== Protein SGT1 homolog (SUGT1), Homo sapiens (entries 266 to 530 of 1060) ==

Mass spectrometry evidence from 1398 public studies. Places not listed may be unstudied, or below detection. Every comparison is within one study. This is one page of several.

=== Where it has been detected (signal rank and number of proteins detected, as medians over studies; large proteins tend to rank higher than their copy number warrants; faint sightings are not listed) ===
• BT-474 cells: #990 of 5800 (4 studies, 230 to 3100)
• Huh7 xenograft tumor (Homo sapiens with Mus musculus): #860 of 4400 (1 study)
• SK-OV-3 cells: #810 of 3900 (5 studies, 620 to 1400)
• A549 cells (Homo sapiens with Influenza A virus): #1100 of 7100 (4 studies, 920 to 1700)
• HCT-15 cells: #1000 of 5900 (2 studies, 390 to 1600)
• HUVEC-CS cells: #1000 of 5900 (1 study)
• A549 cells: #1000 of 6200 (30 studies, middle half 870 to 1400)
• keratinocytes: #830 of 4100 (6 studies, 310 to 1000)
• lung microvascular endothelial cells: #880 of 4600 (1 study)
• CHME3 cells: #800 of 3800 (1 study)
• differentiated neural progenitor cells: #1000 of 5900 (1 study)
• intestinal epithelial cell monolayers: #970 of 5500 (1 study)
• SH-SY5Y cells: #1100 of 7100 (15 studies, middle half 940 to 1400)
• midbrain organoids: #870 of 4400 (2 studies, 680 to 1100)
• MRC-5 cells: #780 of 3500 (3 studies, 470 to 810)
• HPB-ALL cells: #750 of 3200 (1 study)
• OCI-AML5 cells: #1000 of 5900 (1 study)
• MV4-11 cells: #1100 of 6300 (6 studies, 910 to 1200)
• pancreatic cancer cells: #1100 of 6300 (3 studies, 770 to 2200)
• monocyte-derived mature dendritic cells: #830 of 3900 (1 study)
• cultured cancer cells: #1200 of 8300 (1 study)
• mature monocyte-derived dendritic cells (Homo sapiens with human herpesvirus 1): #820 of 3800 (1 study)
• dermal fibroblasts: #980 of 5300 (10 studies, middle half 680 to 1600)
• colon goblet cells: #1100 of 6800 (1 study)
• dental pulp stem cells: #880 of 4400 (1 study)
• NCH82 cells: #680 of 2600 (1 study)
• substantia nigra: #940 of 4800 (3 studies, 800 to 1200)
• skin fibroblasts: #860 of 4100 (9 studies, middle half 600 to 1200)
• MOLT-16 cells: #780 of 3400 (1 study)
• HT-1080 cells: #960 of 5000 (5 studies, 630 to 1100)
• HepG2 cells: #1100 of 6200 (19 studies, middle half 870 to 1700)
• NBL-S cells: #850 of 3900 (1 study)
• cerebral cortex: #1000 of 5500 (5 studies, 810 to 2200)
• placenta barrier model: #1100 of 7000 (1 study)
• MOLT-4 cells: #1000 of 5600 (2 studies, 780 to 1200)
• honeycomb cyst airway: #810 of 3500 (1 study)
• CD4+ CAR-T cells: #980 of 5100 (1 study)
• aortic endothelial cells: #1100 of 6100 (2 studies, 770 to 1400)
• WaGa cells (Homo sapiens with Merkel cell polyomavirus): #880 of 4200 (1 study)
• THP-1 cells: #910 of 4400 (19 studies, middle half 770 to 1100)
• iPSC-derived cardiac cells: #1100 of 6800 (1 study)
• THP-1 cells (Homo sapiens with Semliki Forest virus): #960 of 4900 (1 study)
• Flp-In T-REx 293 cells: #1300 of 8300 (1 study)
• mature monocyte-derived dendritic cells (Homo sapiens with human herpesvirus 2): #850 of 3800 (1 study)
• CD34+ hematopoietic stem/progenitor cells: #1200 of 7000 (1 study)
• MDA-MB-231 cells: #930 of 4500 (37 studies, middle half 700 to 1100)
• colon cancer cells: #1100 of 6100 (1 study)
• internal thoracic artery endothelial cells: #760 of 3000 (1 study)
• cancer-associated fibroblasts: #1100 of 6700 (2 studies, 950 to 1300)
• pericytes (Homo sapiens with Human immunodeficiency virus 1 with Severe acute respiratory syndrome coronavirus 2): #1100 of 6500 (1 study)
• HFF-1 cells: #960 of 4700 (4 studies, 520 to 1200)
• AsPC-1 cells: #890 of 4000 (3 studies, 750 to 1000)
• pluripotent stem cells: #1100 of 5600 (1 study)
• IMR-32 cells: #800 of 3200 (1 study)
• dentate gyrus: #990 of 4900 (1 study)
• PANC-1 and stellate cell co-culture: #670 of 2200 (1 study)
• Tig120 fibroblasts: #840 of 3500 (1 study)
• brain endothelial cells: #1300 of 8500 (1 study)
• heart left ventricle: #1100 of 5500 (3 studies, 1000 to 1900)
• bone marrow plasma cells: #1100 of 5900 (1 study)
• BxPC-3 cells: #840 of 3300 (3 studies, 830 to 880)
• SW480 and SW620 cells: #880 of 3700 (1 study)
• HEK293T cells (Homo sapiens with Severe acute respiratory syndrome coronavirus 2): #1000 of 5200 (1 study)
• SU.86.86 cells: #1300 of 7900 (1 study)
• RPE1 cells: #900 of 3800 (4 studies, 780 to 1200)
• pleura: #1100 of 5500 (1 study)
• Huh7 cells (Homo sapiens with SARS coronavirus): #1200 of 6500 (1 study)
• liver sinusoidal endothelial cells: #1200 of 6800 (1 study)
• AGS cells: #1100 of 5300 (3 studies, 1000 to 1200)
• melanoma: #1300 of 7300 (3 studies, 1200 to 2700)
• neural stem cell spheroids: #760 of 2600 (1 study)
• WPMY-1 cells: #810 of 3100 (1 study)
• patient-derived glioblastoma cells: #940 of 4100 (1 study)
• Hs 578T cells: #1100 of 5600 (2 studies, 440 to 1800)
• pericytes (Homo sapiens with Severe acute respiratory syndrome coronavirus 2): #1200 of 6500 (1 study)
• MDA-MB-468 cells: #1100 of 5600 (5 studies, 780 to 2400)
• endothelial cells: #970 of 4300 (1 study)
• SEM cells: #1300 of 8100 (1 study)
• PeTa cells: #900 of 3700 (1 study)
• DU145 cells: #1200 of 6200 (2 studies, 1100 to 1200)
• NCI-H838 cells: #830 of 3100 (1 study)
• brain organoids (Homo sapiens with Oropouche virus): #1100 of 5200 (1 study)
• Hep3B2.1-7 cells: #1200 of 6600 (1 study)
• Calu-3 cells: #1300 of 7400 (2 studies)
• HepAD38 cells: #990 of 4400 (1 study)
• Ewing sarcoma cells: #1300 of 7300 (1 study)
• hippocampus: #960 of 4100 (4 studies, 540 to 3100)
• cortical plate: #760 of 2600 (1 study)
• A-498 cells: #1100 of 5300 (2 studies)
• tumor: #1200 of 6200 (1 study)
• bronchial epithelial cells: #910 of 3700 (3 studies, 530 to 1400)
• NCI-H2030 cells: #1100 of 5600 (2 studies, 1000 to 1200)
• pericytes: #1200 of 6500 (1 study)
• SCC61 cells: #870 of 3300 (1 study)
• cultured breast cell line: #1300 of 6900 (1 study)
• MNT-1 cells: #1100 of 5800 (2 studies, 990 to 1300)
• KYSE-270 cells: #1400 of 8300 (1 study)
• white matter: #770 of 2600 (5 studies, 570 to 1100)
• prostate tumor orthograft (Homo sapiens with Mus musculus): #820 of 3000 (1 study)
• spleen: #860 of 3200 (1 study)
• KM12 cells: #1100 of 5500 (2 studies, 580 to 1700)
• CD4+ T cells: #1100 of 5200 (4 studies, 960 to 2200)
• bone marrow reticulocytes: #630 of 1700 (1 study)
• N/TERT keratinocytes: #1000 of 4700 (1 study)
• BE(2)-C cells: #1100 of 5400 (2 studies, 1100 to 1200)
• low-density neutrophils: #870 of 3200 (1 study)
• BLM cells: #1300 of 7700 (1 study)
• T cells: #940 of 3700 (7 studies, 470 to 1600)
• medulloblastoma tumor: #1400 of 8300 (1 study)
• iPSC-derived endothelial cells: #1300 of 6700 (1 study)
• LN-229 cells: #820 of 2900 (1 study)
• KURAMOCHI cells: #1100 of 5100 (1 study)
• LPS141 cells: #1300 of 6600 (1 study)
• TEX cells: #1300 of 6800 (1 study)
• red blood cells: #440 of 800 (2 studies, 430 to 450)
• SK-N-SH cells (Homo sapiens with Japanese encephalitis virus): #870 of 3200 (1 study)
• peripheral blood leukocytes: #980 of 4100 (1 study)
• urothelial cells: #1300 of 7500 (1 study)
• urothelial cells (Homo sapiens with BK polyomavirus): #1300 of 7500 (1 study)
• valve interstitial cells: #1300 of 7600 (1 study)
• HCC1937 cells: #990 of 4100 (1 study)
• EGI-1 cells: #1200 of 5800 (1 study)
• HEK293A cells: #1000 of 4400 (1 study)
• glioblastoma cells: #1100 of 5000 (6 studies, 750 to 2500)
• HPAF-II cells: #810 of 2700 (3 studies, 760 to 970)
• teratoma: #910 of 3400 (1 study)
• Mast97 cells: #1500 of 8700 (1 study)
• THP-1 macrophages (Homo sapiens with Vaccinia virus): #1300 of 7200 (1 study)
• A549 cells (Homo sapiens with Severe acute respiratory syndrome coronavirus 2): #1000 of 4100 (4 studies, 710 to 1300)
• NCI-H660 cells: #1500 of 9500 (1 study)
• prostate cancer organoids: #1300 of 7100 (1 study)
• HPAC cells: #770 of 2400 (3 studies, 720 to 850)
• Huh1 cells: #1200 of 5900 (2 studies)
• Caki-1 cells: #760 of 2300 (2 studies, 730 to 790)
• pancreatic duct-like organoids: #1100 of 5200 (2 studies, 1100 to 1200)
• Panc 10.05 cells: #1200 of 5500 (1 study)
• AMO-1 cells: #1000 of 3900 (2 studies, 710 to 1300)
• SK-N-SH cells (Homo sapiens with West Nile virus): #900 of 3200 (1 study)
• SK-N-BE(2)-C cells: #1100 of 4700 (1 study)
• JHOC-5 cells: #1300 of 6900 (2 studies, 1000 to 1600)
• PNT1A cells: #1200 of 5300 (1 study)
• SQ20B cells: #900 of 3200 (1 study)
• brainstem organoids: #870 of 3000 (1 study)
• cardiac endothelial cells: #1500 of 8400 (1 study)
• kidney endothelial cells: #1500 of 8500 (1 study)
• trophectoderm stem cells: #880 of 3000 (1 study)
• HFFF2 cells: #1300 of 6700 (1 study)
• prefrontal cortex: #1100 of 5100 (2 studies, 1100 to 1200)
• brainstem: #1000 of 4000 (1 study)
• retinal pigment epithelium: #1400 of 7100 (1 study)
• MO3.13 cells: #690 of 1800 (4 studies, 320 to 1000)
• stem cell-derived islets: #1100 of 4700 (1 study)
• lung endothelial cells: #1500 of 8500 (1 study)
• GAMG cells: #1300 of 7000 (2 studies, 840 to 1900)
• granulosa cells: #1000 of 4000 (4 studies, 970 to 1300)
• AML cells: #1200 of 5800 (4 studies, 950 to 1900)
• HEL cells: #1200 of 5500 (1 study)
• right atrium: #1200 of 5200 (2 studies, 1100 to 1200)
• A549-ACE2 cells (Homo sapiens with Severe acute respiratory syndrome coronavirus 2): #1200 of 5700 (3 studies, 950 to 1400)
• BT-20 cells: #1300 of 6000 (2 studies, 1100 to 1400)
• ACHN cells: #960 of 3400 (1 study)
• Huh7 cells (Homo sapiens with Zika virus): #700 of 1800 (1 study)
• low-grade serous ovarian carcinoma cell lines: #1200 of 5500 (1 study)
• SK-N-SH cells: #950 of 3300 (1 study)
• 92-1 cells: #890 of 2900 (1 study)
• ACH-3P cells: #840 of 2600 (1 study)
• memory T cells: #1200 of 5500 (1 study)
• MelJuSo cells: #1200 of 5000 (2 studies)
• ovarian tumor: #1400 of 7300 (3 studies, 1300 to 1700)
• Ishikawa cells: #1200 of 5400 (2 studies, 750 to 1700)
• pancreatic stellate cells: #1100 of 4200 (1 study)
• MCF10A cells: #1100 of 4500 (10 studies, middle half 800 to 1400)
• Huh7 cells (Homo sapiens with Poliovirus): #710 of 1800 (1 study)
• blood outgrowth endothelial cells: #1500 of 8300 (1 study)
• AML blasts: #1300 of 5800 (2 studies, 1000 to 1500)
• nasal epithelium ALI culture: #1100 of 4300 (1 study)
• MAST109 cells: #1600 of 8700 (1 study)
• colorectal adenoma: #1200 of 5200 (2 studies, 780 to 1600)
• iPSC-derived cardiomyocytes: #1100 of 4600 (8 studies, middle half 710 to 1300)
• acute myeloid leukemia cells: #1100 of 4300 (1 study)
• temporal cortex: #1200 of 4800 (2 studies, 980 to 1300)
• head and neck squamous cell carcinoma tumor: #1600 of 9200 (1 study)
• hepatic progenitor cells: #980 of 3400 (1 study)
• liver endothelial cells: #1600 of 8400 (1 study)
• enteroids: #1300 of 6300 (1 study)
• HEK293T cells (Homo sapiens with Human immunodeficiency virus 2): #480 of 820 (1 study)
• H226 cells: #950 of 3100 (1 study)
• type 1 skeletal muscle fibers: #740 of 1900 (1 study)
• small intestine epithelium: #500 of 890 (1 study)
• Huh7 cells (Homo sapiens with MERS coronavirus): #1400 of 6900 (1 study)
• U251 cells: #1300 of 5400 (3 studies, 600 to 1800)
• peripheral blood mononuclear cells: #1300 of 5900 (5 studies, 1000 to 1700)
• bone marrow leukemic blasts: #790 of 2200 (1 study)
• RERF-LC-KJ cells: #970 of 3300 (1 study)
• HD-MB03 cells: #1100 of 4300 (2 studies, 1100 to 1200)
• Expi293F cells: #990 of 3400 (1 study)
• colon organoids: #990 of 3300 (3 studies, 800 to 1000)
• breast: #1300 of 5900 (3 studies, 1100 to 2700)
• kidney organoids: #1100 of 3800 (2 studies, 910 to 1200)
• DKFZ-BT40 cells: #1300 of 5600 (1 study)
• olfactory bulb: #950 of 3000 (2 studies, 800 to 1100)
• bile: #780 of 2000 (2 studies, 620 to 930)
• thymus: #950 of 3100 (1 study)
• fibroblasts (Homo sapiens with Murine respirovirus): #1500 of 7300 (1 study)
• IMR-90 cells: #1500 of 7500 (1 study)
• motor cortex: #960 of 3000 (1 study)
• lung airway cells: #670 of 1500 (1 study)
• bone marrow mesenchymal stem cells: #1100 of 4000 (3 studies, 560 to 1400)
• epidermis of skin equivalent: #1100 of 3700 (1 study)
• primary hepatocytes: #1300 of 5400 (2 studies)
• left atrium: #1300 of 5300 (1 study)
• SK-MEL-28 cells: #1500 of 7000 (2 studies, 1300 to 1700)
• myoblasts (Homo sapiens with Zika virus): #1000 of 3300 (1 study)
• Hs68 cells: #600 of 1200 (1 study)
• HEK293T cells (Homo sapiens with Human immunodeficiency virus 1): #500 of 800 (1 study)
• air-liquid interface bronchial epithelial cultures (Homo sapiens with Rhinovirus C): #770 of 1900 (1 study)
• platelets: #1000 of 3300 (4 studies, 860 to 1200)
• ME-1 cells: #1400 of 5800 (1 study)
• MCF-7 cells: #1200 of 4600 (33 studies, middle half 970 to 1600)
• T-ALL cells: #820 of 2100 (1 study)
• KGN cells: #1100 of 4100 (3 studies, 630 to 1400)
• cerebral organoids: #1300 of 5400 (9 studies, middle half 970 to 1400)
• tumor pericytes: #1300 of 5600 (1 study)
• JSQ-3 cells: #1000 of 3300 (1 study)
• A549-ACE2 cells: #1400 of 5700 (3 studies, 960 to 1500)
• fibroblasts: #1400 of 5700 (6 studies, 1200 to 1700)
• RD cells: #1600 of 7700 (2 studies, 980 to 2200)
• bone marrow mesenchymal progenitor cells: #1100 of 3500 (1 study)
• THP-1 cells (Homo sapiens with Mycobacterium marinum): #1000 of 3100 (1 study)
• HFFF-TERT fibroblasts (Homo sapiens with human cytomegalovirus): #1400 of 5800 (1 study)
• intestinal organoid monolayers (Homo sapiens with microbial community): #1400 of 6300 (1 study)
• nasal epithelium ALI culture (Homo sapiens with Severe acute respiratory syndrome coronavirus 2): #1200 of 4300 (1 study)
• peripheral blood leukemia cells: #1400 of 5600 (3 studies, 1300 to 1700)
• kidney tubules: #1300 of 5000 (1 study)
• VM-Cub-1 cells: #890 of 2400 (1 study)
• iPSC-derived microglia: #1300 of 4800 (4 studies, 1000 to 1900)
• liver metastasis: #1500 of 7000 (1 study)
• blood serum: #660 of 1300 (1 study)
• LN-18 cells: #870 of 2300 (1 study)
• MDA-MB-415 cells: #1200 of 4000 (1 study)
• colorectal cancer organoids: #1400 of 6200 (3 studies, 700 to 1800)
• testicular peritubular cells: #930 of 2600 (2 studies, 570 to 1300)
• THP-1 macrophages: #1200 of 4000 (10 studies, middle half 900 to 1400)
• QBI-293 cells: #1500 of 7000 (1 study)
• BT12 cells: #900 of 2400 (1 study)
• colorectal tumor: #1200 of 4000 (5 studies, 840 to 1800)
• urothelial tumoroids: #1100 of 3800 (1 study)
• bone marrow stromal cells: #980 of 2800 (2 studies, 940 to 1000)
• embryo: #640 of 1200 (1 study)
• adipose-derived stem cells: #1000 of 3100 (1 study)
• WI-38 cells: #940 of 2500 (1 study)
• metastatic pancreatic ductal adenocarcinoma tumor: #1600 of 7000 (1 study)
• tumor-associated macrophages: #1300 of 4700 (2 studies, 1200 to 1400)
• iPSC-derived midbrain progenitor cells: #1500 of 6700 (1 study)
• OCI cells: #1000 of 2900 (1 study)
• bone marrow mesenchymal stromal cells: #1300 of 4800 (2 studies, 1200 to 1400)
• 786-O cells: #880 of 2200 (1 study)
• bronchial epithelial cells (Homo sapiens with Severe acute respiratory syndrome-related coronavirus): #1400 of 5400 (1 study)
• SK-MEL-239 cells: #1300 of 4700 (1 study)
• Caki-2 cells: #1100 of 3300 (1 study)
• visceral adipose tissue: #760 of 1600 (1 study)
• bronchial epithelial cells (Homo sapiens with Severe acute respiratory syndrome coronavirus 2): #1400 of 5400 (1 study)
• myoblasts: #990 of 2700 (2 studies, 950 to 1000)
• stem cell-derived cardiomyocyte aggregates: #1200 of 4000 (1 study)
• A549-ACE2 cells (Homo sapiens with Severe acute respiratory syndrome-related coronavirus): #1400 of 5700 (1 study)